# VC_2378 – Uncharacterized protein in Vibrio cholerae

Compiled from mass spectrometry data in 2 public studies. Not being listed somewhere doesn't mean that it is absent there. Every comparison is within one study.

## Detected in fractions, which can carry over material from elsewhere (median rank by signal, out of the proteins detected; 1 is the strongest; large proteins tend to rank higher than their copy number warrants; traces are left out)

• cultured cells, membranes | rank 450 of 1700 (1 study)

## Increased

• Vibrio cholerae cells | rpoN knockout vs wild type | 2.2-fold (n=4)
• Vibrio cholerae cells | luxO knockout vs wild type | 1.8-fold (n=4)

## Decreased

• Vibrio cholerae cells | luxO and hapR double knockout vs luxO knockout | 1.6-fold (n=4)